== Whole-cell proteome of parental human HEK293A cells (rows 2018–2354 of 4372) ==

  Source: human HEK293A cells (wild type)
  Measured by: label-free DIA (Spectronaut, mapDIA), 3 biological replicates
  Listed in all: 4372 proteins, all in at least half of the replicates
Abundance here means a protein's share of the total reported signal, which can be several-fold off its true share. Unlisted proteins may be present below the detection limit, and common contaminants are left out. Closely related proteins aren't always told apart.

rank	symbol	protein_name	share (ppm)
2018	GPKOW	G-patch domain and KOW motifs-containing protein	82
2019	DCUN1D5	DCN1-like protein 5	82
2020	TIMM8B	Mitochondrial import inner membrane translocase subunit Tim8 B	82
2021	NUP205	Nuclear pore complex protein Nup205	82
2022	PRPF40A	Pre-mRNA-processing factor 40 homolog A	82
2023	DNAJC3	DnaJ homolog subfamily C member 3	82
2024	PRKCI	Protein kinase C iota type	82
2025	RNF20	E3 ubiquitin-protein ligase BRE1A	82
2026	PDLIM3	PDZ and LIM domain protein 3	82
2027	THUMPD1	THUMP domain-containing protein 1	82
2028	ELOVL5	Very long chain fatty acid elongase 5	82
2029	HAUS5	HAUS augmin-like complex subunit 5	82
2030	LNPK	Endoplasmic reticulum junction formation protein lunapark	81
2031	FXR2	RNA-binding protein FXR2	81
2032	BTAF1	TATA-binding protein-associated factor 172	81
2033	PEX19	Peroxisomal biogenesis factor 19	81
2034	EMC6	ER membrane protein complex subunit 6	81
2035	RNF126	E3 ubiquitin-protein ligase RNF126	81
2036	ATP6V1G1	V-type proton ATPase subunit G 1	81
2037	CDK5	Cyclin-dependent kinase 5	81
2038	SUPV3L1	ATP-dependent RNA helicase SUPV3L1, mitochondrial	81
2039	GALNT2	Polypeptide N-acetylgalactosaminyltransferase 2	81
2040	GFM1	Elongation factor G, mitochondrial	81
2041	NDUFB9	NADH dehydrogenase [ubiquinone] 1 beta subcomplex subunit 9	81
2042	CHEK2	Serine/threonine-protein kinase Chk2	81
2043	GOLGB1	Golgin subfamily B member 1	81
2044	SPTBN1	Spectrin beta chain, non-erythrocytic 1	81
2045	CXorf38	Uncharacterized protein CXorf38	80
2046	OPA1	Dynamin-like GTPase OPA1, mitochondrial	80
2047	VPS16	Vacuolar protein sorting-associated protein 16 homolog	80
2048	MEPCE	7SK snRNA methylphosphate capping enzyme	80
2049	ALKBH5	RNA demethylase ALKBH5	80
2050	PUS7	Pseudouridylate synthase 7 homolog	80
2051	PPP1R8	Nuclear inhibitor of protein phosphatase 1	80
2052	TBCC	Tubulin-specific chaperone C	80
2053	ARAF	Serine/threonine-protein kinase A-Raf	80
2054	SAR1B	Small COPII coat GTPase SAR1B	80
2055	NUDCD3	NudC domain-containing protein 3	80
2056	NCBP2	Nuclear cap-binding protein subunit 2	80
2057	MAN2B1	Lysosomal alpha-mannosidase	80
2058	RCCD1	RCC1 domain-containing protein 1	80
2059	MRPS31	Small ribosomal subunit protein mS31	80
2060	SHTN1	Shootin-1	80
2061	MAP1B	Microtubule-associated protein 1B	79
2062	AGTRAP	Type-1 angiotensin II receptor-associated protein	79
2063	MRPS10	Small ribosomal subunit protein uS10m	79
2064	ADD3	Gamma-adducin	79
2065	SCAMP2	Secretory carrier-associated membrane protein 2	79
2066	MAGED1	Melanoma-associated antigen D1	79
2067	PLEC	Plectin	79
2068	SMAD4	Mothers against decapentaplegic homolog 4	78
2069	SLX9	Ribosome biogenesis protein SLX9 homolog	78
2070	ARL6IP5	PRA1 family protein 3	78
2071	AFDN	Afadin	78
2072	TMED5	Transmembrane emp24 domain-containing protein 5	78
2073	AK6	Adenylate kinase isoenzyme 6	78
2074	CCDC47	PAT complex subunit CCDC47	78
2075	GCFC2	Intron Large complex component GCFC2	78
2076	AMDHD2	N-acetylglucosamine-6-phosphate deacetylase	78
2077	FDX1	Adrenodoxin, mitochondrial	78
2078	REXO4	RNA exonuclease 4	78
2079	ANKHD1	Ankyrin repeat and KH domain-containing protein 1	78
2080	ATG4B	Cysteine protease ATG4B	78
2081	SUMF2	Inactive C-alpha-formylglycine-generating enzyme 2	78
2082	PSMB7	Proteasome subunit beta type-7	78
2083	DPF2	Zinc finger protein ubi-d4	78
2084	SPECC1L	Cytospin-A	78
2085	BPNT1	3'(2'),5'-bisphosphate nucleotidase 1	78
2086	VAMP7	Vesicle-associated membrane protein 7	78
2087	MARK2	Serine/threonine-protein kinase MARK2	77
2088	ERO1A	ERO1-like protein alpha	77
2089	PPP2R5E	Serine/threonine-protein phosphatase 2A 56 kDa regulatory subunit epsilon isoform	77
2090	YTHDC2	3'-5' RNA helicase YTHDC2	77
2091	PI4K2A	Phosphatidylinositol 4-kinase type 2-alpha	77
2092	TJP1	Tight junction protein 1	77
2093	PELP1	Proline-, glutamic acid- and leucine-rich protein 1	77
2094	BLOC1S2	Biogenesis of lysosome-related organelles complex 1 subunit 2	77
2095	GRIPAP1	GRIP1-associated protein 1	77
2096	CYP51A1	Lanosterol 14-alpha demethylase	77
2097	SNX9	Sorting nexin-9	77
2098	SLC35A4	SLC35A4 upstream open reading frame protein	77
2099	TMED9	Transmembrane emp24 domain-containing protein 9	77
2100	PAF1	RNA polymerase II-associated factor 1 homolog	77
2101	GIT1	ARF GTPase-activating protein GIT1	77
2102	YIF1B	Protein YIF1B	77
2103	DNAJC21	DnaJ homolog subfamily C member 21	76
2104	ATAD3A	ATPase family AAA domain-containing protein 3A	76
2105	NFS1	Cysteine desulfurase	76
2106	GIPC1	PDZ domain-containing protein GIPC1	76
2107	ARL6IP4	ADP-ribosylation factor-like protein 6-interacting protein 4	76
2108	SNRNP40	U5 small nuclear ribonucleoprotein 40 kDa protein	76
2109	USP11	Ubiquitin carboxyl-terminal hydrolase 11	76
2110	MAPRE3	Microtubule-associated protein RP/EB family member 3	76
2111	UBL4A	Ubiquitin-like protein 4A	76
2112	RDH14	Retinol dehydrogenase 14	76
2113	SAMM50	Sorting and assembly machinery component 50 homolog	76
2114	GMPPA	Mannose-1-phosphate guanylyltransferase regulatory subunit alpha	76
2115	ATP2B1	Plasma membrane calcium-transporting ATPase 1	75
2116	BACC1	BPTF-associated chromatin complex component 1	75
2117	SNW1	SNW domain-containing protein 1	75
2118	GTPBP3	5-taurinomethyluridine-[tRNA] synthase subunit GTPB3, mitochondrial	75
2119	DNAJB12	DnaJ homolog subfamily B member 12	75
2120	GBE1	1,4-alpha-glucan-branching enzyme	75
2121	B4GAT1	Beta-1,4-glucuronyltransferase 1	75
2122	BRD2	Bromodomain-containing protein 2	75
2123	AP2B1	AP-2 complex subunit beta	75
2124	DDAH2	Putative hydrolase DDAH2	75
2125	PAWR	PRKC apoptosis WT1 regulator protein	75
2126	DHX57	Putative ATP-dependent RNA helicase DHX57	75
2127	SYNJ2BP	Synaptojanin-2-binding protein	75
2128	PTDSS1	Phosphatidylserine synthase 1	75
2129	HINT2	Adenosine 5'-monophosphoramidase HINT2	75
2130	SNAP29	Synaptosomal-associated protein 29	75
2131	DCAKD	Dephospho-CoA kinase domain-containing protein	75
2132	L3HYPDH	Trans-3-hydroxy-L-proline dehydratase	75
2133	KLHDC4	Kelch domain-containing protein 4	75
2134	CCAR1	Cell division cycle and apoptosis regulator protein 1	74
2135	SNX6	Sorting nexin-6	74
2136	VAV2	Guanine nucleotide exchange factor VAV2	74
2137	NR2C2AP	Nuclear receptor 2C2-associated protein	74
2138	NUP50	Nuclear pore complex protein Nup50	74
2139	PLPBP	Pyridoxal phosphate homeostasis protein	74
2140	RRAS2	Ras-related protein R-Ras2	74
2141	TRMT1L	tRNA (guanine(27)-N(2))-dimethyltransferase	74
2142	GGT7	Glutathione hydrolase 7	74
2143	UROD	Uroporphyrinogen decarboxylase	74
2144	POLE4	DNA polymerase epsilon subunit 4	74
2145	IRF2BP2	Interferon regulatory factor 2-binding protein 2	73
2146	PLCB3	1-phosphatidylinositol 4,5-bisphosphate phosphodiesterase beta-3	73
2147	RIMOC1	RAB7A-interacting MON1-CCZ1 complex subunit 1	73
2148	SLC7A1	High affinity cationic amino acid transporter 1	73
2149	NUP54	Nucleoporin p54	73
2150	EIF2B1	Translation initiation factor eIF2B subunit alpha	73
2151	SIN3A	Paired amphipathic helix protein Sin3a	73
2152	BZW2	eIF5-mimic protein 1	73
2153	CBL	E3 ubiquitin-protein ligase CBL	73
2154	FECH	Ferrochelatase, mitochondrial	73
2155	PFKM	ATP-dependent 6-phosphofructokinase, muscle type	73
2156	DHX16	Pre-mRNA-splicing factor ATP-dependent RNA helicase DHX16	73
2157	TUBGCP2	Gamma-tubulin complex component 2	73
2158	POLR1B	DNA-directed RNA polymerase I subunit RPA2	73
2159	NUP85	Nuclear pore complex protein Nup85	73
2160	LRRC41	Leucine-rich repeat-containing protein 41	72
2161	SLC38A1	Sodium-coupled neutral amino acid symporter 1	72
2162	PHAX	Phosphorylated adapter RNA export protein	72
2163	MKI67	Proliferation marker protein Ki-67	72
2164	LYPLAL1	Lysophospholipase-like protein 1	72
2165	AIFM1	Apoptosis-inducing factor 1, mitochondrial	72
2166	PTPN9	Tyrosine-protein phosphatase non-receptor type 9	72
2167	GATAD2A	Transcriptional repressor p66-alpha	72
2168	CIP2A	Protein CIP2A	72
2169	BRD4	Bromodomain-containing protein 4	72
2170	DDX20	Probable ATP-dependent RNA helicase DDX20	72
2171	RPS6KB2	Ribosomal protein S6 kinase beta-2	72
2172	MTHFS	5-formyltetrahydrofolate cyclo-ligase	72
2173	NT5C	5'(3')-deoxyribonucleotidase, cytosolic type	71
2174	ARID3B	AT-rich interactive domain-containing protein 3B	71
2175	GCDH	Glutaryl-CoA dehydrogenase, mitochondrial	71
2176	MRPL46	Large ribosomal subunit protein mL46	71
2177	PRPS2	Ribose-phosphate pyrophosphokinase 2	71
2178	CNOT8	CCR4-NOT transcription complex subunit 8	71
2179	SEC23A	Protein transport protein Sec23A	71
2180	WDR82	WD repeat-containing protein 82	71
2181	BAIAP2L1	BAR/IMD domain-containing adapter protein 2-like 1	71
2182	CD59	CD59 glycoprotein	71
2183	NDUFB8	NADH dehydrogenase [ubiquinone] 1 beta subcomplex subunit 8, mitochondrial	71
2184	SCAMP1	Secretory carrier-associated membrane protein 1	71
2185	CCDC50	Coiled-coil domain-containing protein 50	71
2186	TRAM1	Translocating chain-associated membrane protein 1	71
2187	EPPK1	Epiplakin	71
2188	POLR2B	DNA-directed RNA polymerase II subunit RPB2	71
2189	GNB1L	Guanine nucleotide-binding protein subunit beta-like protein 1	71
2190	CEP131	Centrosomal protein of 131 kDa	71
2191	SIGMAR1	Sigma non-opioid intracellular receptor 1	71
2192	VPS45	Vacuolar protein sorting-associated protein 45	71
2193	ARRB2	Beta-arrestin-2	71
2194	CRABP2	Cellular retinoic acid-binding protein 2	71
2195	PIGU	GPI-anchor transamidase component PIGU	70
2196	SNTB2	Beta-2-syntrophin	70
2197	LEMD3	Inner nuclear membrane protein Man1	70
2198	DNAJC11	DnaJ homolog subfamily C member 11	70
2199	CASK	Peripheral plasma membrane protein CASK	70
2200	UBE4B	Ubiquitin conjugation factor E4 B	70
2201	LYPLA2	Acyl-protein thioesterase 2	70
2202	ACAP2	Arf-GAP with coiled-coil, ANK repeat and PH domain-containing protein 2	70
2203	NEMP1	Nuclear envelope integral membrane protein 1	70
2204	NIT1	Deaminated glutathione amidase	70
2205	SMARCA4	SWI/SNF-related matrix-associated actin-dependent regulator of chromatin subfamily A member 4	70
2206	PKN2	Serine/threonine-protein kinase N2	70
2207	SPRYD4	SPRY domain-containing protein 4	70
2208	SDF2L1	Stromal cell-derived factor 2-like protein 1	70
2209	ZC3H4	Zinc finger CCCH domain-containing protein 4	70
2210	HEATR3	HEAT repeat-containing protein 3	70
2211	TMEM167A	Protein kish-A	70
2212	ALDH6A1	Methylmalonate-semialdehyde/malonate-semialdehyde dehydrogenase [acylating], mitochondrial	70
2213	MTCH1	Mitochondrial carrier homolog 1	70
2214	FAM162A	Protein FAM162A	70
2215	GNG5	Guanine nucleotide-binding protein G(I)/G(S)/G(O) subunit gamma-5	69
2216	BCAM	Basal cell adhesion molecule	69
2217	OAS3	2'-5'-oligoadenylate synthase 3	69
2218	GBA1	Lysosomal acid glucosylceramidase	69
2219	ARMT1	Damage-control phosphatase ARMT1	69
2220	HNRNPLL	Heterogeneous nuclear ribonucleoprotein L-like	69
2221	BRAT1	Integrator complex assembly factor BRAT1	69
2222	ERMP1	Endoplasmic reticulum metallopeptidase 1	69
2223	PAPOLA	Poly(A) polymerase alpha	69
2224	CFDP1	Craniofacial development protein 1	69
2225	LEO1	RNA polymerase-associated protein LEO1	69
2226	KCMF1	E3 ubiquitin-protein ligase KCMF1	69
2227	NUTF2	Nuclear transport factor 2	69
2228	UBAC1	Ubiquitin-associated domain-containing protein 1	69
2229	RPIA	Ribose-5-phosphate isomerase	69
2230	GSK3B	Glycogen synthase kinase-3 beta	69
2231	CDIPT	CDP-diacylglycerol--inositol 3-phosphatidyltransferase	69
2232	PDCD6IP	Programmed cell death 6-interacting protein	68
2233	CEP55	Centrosomal protein of 55 kDa	68
2234	GSN	Gelsolin	68
2235	GFUS	GDP-L-fucose synthase	68
2236	ABCB10	ATP-binding cassette sub-family B member 10, mitochondrial	68
2237	CCDC134	Coiled-coil domain-containing protein 134	68
2238	EHMT1	Histone-lysine N-methyltransferase EHMT1	68
2239	DHRS7B	Dehydrogenase/reductase SDR family member 7B	68
2240	FDFT1	Squalene synthase	68
2241	FERMT2	Fermitin family homolog 2	68
2242	SLC25A22	Mitochondrial glutamate carrier 1	68
2243	PRKAG1	5'-AMP-activated protein kinase subunit gamma-1	68
2244	CHTF18	Chromosome transmission fidelity protein 18 homolog	67
2245	THOC3	THO complex subunit 3	67
2246	AKT2	RAC-beta serine/threonine-protein kinase	67
2247	CENPM	Centromere protein M	67
2248	HAUS6	HAUS augmin-like complex subunit 6	67
2249	CEPT1	Choline/ethanolaminephosphotransferase 1	67
2250	CASP6	Caspase-6	67
2251	ZFPL1	Zinc finger protein-like 1	67
2252	PRC1	Protein regulator of cytokinesis 1	67
2253	ITGA5	Integrin alpha-5	67
2254	AFG3L2	Mitochondrial inner membrane m-AAA protease component AFG3L2	67
2255	MED1	Mediator of RNA polymerase II transcription subunit 1	67
2256	SUMO1	Small ubiquitin-related modifier 1	67
2257	OSBPL9	Oxysterol-binding protein-related protein 9	67
2258	RAB3GAP2	Rab3 GTPase-activating protein non-catalytic subunit	66
2259	TMT1A	Thiol S-methyltransferase TMT1A	66
2260	DDX31	ATP-dependent DNA helicase DDX31	66
2261	UBR7	Putative E3 ubiquitin-protein ligase UBR7	66
2262	HMBS	Porphobilinogen deaminase	66
2263	TNPO2	Transportin-2	66
2264	CHMP7	Charged multivesicular body protein 7	66
2265	OSBPL11	Oxysterol-binding protein-related protein 11	66
2266	PTBP3	Polypyrimidine tract-binding protein 3	66
2267	DKC1	H/ACA ribonucleoprotein complex subunit DKC1	66
2268	LZIC	Protein LZIC	66
2269	ZDHHC13	Palmitoyltransferase ZDHHC13	66
2270	TCERG1	Transcription elongation regulator 1	66
2271	TARS2	Threonine--tRNA ligase, mitochondrial	66
2272	ADAR	Double-stranded RNA-specific adenosine deaminase	66
2273	MGST3	Glutathione S-transferase 3, mitochondrial	66
2274	SMYD5	Protein-lysine N-trimethyltransferase SMYD5	66
2275	ERGIC1	Endoplasmic reticulum-Golgi intermediate compartment protein 1	66
2276	MRPL44	Large ribosomal subunit protein mL44	66
2277	NUP88	Nuclear pore complex protein Nup88	65
2278	RBMX	RNA-binding motif protein, X chromosome	65
2279	TRIP10	Cdc42-interacting protein 4	65
2280	DNASE2	Deoxyribonuclease-2-alpha	65
2281	CCDC86	Coiled-coil domain-containing protein 86	65
2282	SEC61G	Protein transport protein Sec61 subunit gamma	65
2283	MRPS35	Small ribosomal subunit protein mS35	65
2284	SMARCC1	SWI/SNF complex subunit SMARCC1	65
2285	BABAM2	BRISC and BRCA1-A complex member 2	65
2286	NDRG2	Protein NDRG2	65
2287	SLC38A2	Sodium-coupled neutral amino acid symporter 2	65
2288	CDC27	Cell division cycle protein 27 homolog	65
2289	AMZ2	Archaemetzincin-2	65
2290	MVD	Diphosphomevalonate decarboxylase	65
2291	P3H1	Prolyl 3-hydroxylase 1	65
2292	ADAM10	Disintegrin and metalloproteinase domain-containing protein 10	65
2293	GHITM	Growth hormone-inducible transmembrane protein	65
2294	LUZP1	Leucine zipper protein 1	65
2295	RCN2	Reticulocalbin-2	65
2296	ZCCHC8	Zinc finger CCHC domain-containing protein 8	65
2297	SNRPB2	U2 small nuclear ribonucleoprotein B''	65
2298	USP15	Ubiquitin carboxyl-terminal hydrolase 15	64
2299	DIAPH1	Protein diaphanous homolog 1	64
2300	NEK9	Serine/threonine-protein kinase Nek9	64
2301	PLRG1	Pleiotropic regulator 1	64
2302	NUP133	Nuclear pore complex protein Nup133	64
2303	SEPHS1	Selenide, water dikinase 1	64
2304	CHID1	Chitinase domain-containing protein 1	64
2305	TMOD3	Tropomodulin-3	64
2306	FAM91A1	Protein FAM91A1	64
2307	PRXL2A	Peroxiredoxin-like 2A	64
2308	DYNC1LI2	Cytoplasmic dynein 1 light intermediate chain 2	64
2309	NUP58	Nucleoporin p58/p45	63
2310	EXOSC9	Exosome complex component RRP45	63
2311	AP2A2	AP-2 complex subunit alpha-2	63
2312	LUC7L	Putative RNA-binding protein Luc7-like 1	63
2313	ALG1	Chitobiosyldiphosphodolichol beta-mannosyltransferase	63
2314	LETM1	Mitochondrial proton/calcium exchanger protein	63
2315	AP2S1	AP-2 complex subunit sigma	63
2316	DPP9	Dipeptidyl peptidase 9	63
2317	UHRF1	E3 ubiquitin-protein ligase UHRF1	63
2318	SAP30BP	SAP30-binding protein	63
2319	OSBPL8	Oxysterol-binding protein-related protein 8	63
2320	MALT1	Mucosa-associated lymphoid tissue lymphoma translocation protein 1	63
2321	BCS1L	Mitochondrial chaperone BCS1	63
2322	AHCYL1	S-adenosylhomocysteine hydrolase-like protein 1	63
2323	MRPS24	Small ribosomal subunit protein uS3m	63
2324	HSBP1	Heat shock factor-binding protein 1	63
2325	PTGFRN	Prostaglandin F2 receptor negative regulator	63
2326	MRPS25	Small ribosomal subunit protein mS25	63
2327	BCLAF1	Bcl-2-associated transcription factor 1	63
2328	BNIP1	Vesicle transport protein SEC20	63
2329	BROX	BRO1 domain-containing protein BROX	62
2330	MTFP1	Mitochondrial fission process protein 1	62
2331	HIKESHI	Protein Hikeshi	62
2332	RABGGTA	Geranylgeranyl transferase type-2 subunit alpha	62
2333	CDK5RAP3	CDK5 regulatory subunit-associated protein 3	62
2334	MAIP1	m-AAA protease-interacting protein 1, mitochondrial	62
2335	WDR11	WD repeat-containing protein 11	62
2336	FADS2	Acyl-CoA 6-desaturase	62
2337	CPSF3	Cleavage and polyadenylation specificity factor subunit 3	62
2338	RBPJ	Recombining binding protein suppressor of hairless	62
2339	WRNIP1	ATPase WRNIP1	62
2340	ADO	2-aminoethanethiol dioxygenase	62
2341	TBC1D10A	TBC1 domain family member 10A	62
2342	SDHAF2	Succinate dehydrogenase assembly factor 2, mitochondrial	62
2343	NADSYN1	Glutamine-dependent NAD(+) synthetase	62
2344	UBQLN1	Ubiquilin-1	61
2345	AARSD1	Alanyl-tRNA editing protein Aarsd1	61
2346	DDX50	ATP-dependent RNA helicase DDX50	61
2347	SRRM1	Serine/arginine repetitive matrix protein 1	61
2348	NSA2	Ribosome biogenesis protein NSA2 homolog	61
2349	RBM34	RNA-binding protein 34	61
2350	TTC28	Tetratricopeptide repeat protein 28	61
2351	NOC3L	Nucleolar complex protein 3 homolog	61
2352	MRPL13	Large ribosomal subunit protein uL13m	61
2353	OGFR	Opioid growth factor receptor	61
2354	RAB4A	Ras-related protein Rab-4A	61